Reversed-phase metabolites in surface microbial plankton of the North Pacific Subtropical Gyre at 06:00

Seawater from 15 m depth in the open North Pacific Subtropical Gyre was filtered through 0.2 µm filters to capture the particulate microbial community, mostly bacteria, cyanobacteria and small eukaryotic algae. Intracellular metabolites were extracted with a two-phase solvent method and measured against a predefined set of authentic standards by reversed-phase LC-MS. This page covers samples taken at dawn, 06:00 local time, during an eight-day time series.

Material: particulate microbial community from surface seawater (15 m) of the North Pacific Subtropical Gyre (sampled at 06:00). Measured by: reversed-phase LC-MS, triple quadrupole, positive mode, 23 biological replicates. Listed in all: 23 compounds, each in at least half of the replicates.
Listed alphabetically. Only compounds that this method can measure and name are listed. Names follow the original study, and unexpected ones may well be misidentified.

  7-Dehydrocholesterol
  Arachidonic acid
  Chitobiose
  DHA
  Dimethylglycine
  EPA
  Ergosterol
  Glutathione
  Hydroxocobalamin
  Indole-3-acetamide
  Indoleacetic acid
  Kynurenine
  Methyl indole-3-carboxylate
  Pantothenic acid
  Pyridoxal
  Pyridoxal 5'-phosphate
  Retinal
  Riboflavin
  S-Adenosylhomocysteine
  S-Adenosylmethionine
  Tryptophan
  Vanillic acid
  Xanthine

The list comes from a targeted panel, so it holds only compounds the method was built to detect. These include methyl-cycle intermediates, B vitamins and their cofactor forms, tryptophan-derived indoles and long-chain polyunsaturated fatty acids typical of eukaryotic phytoplankton.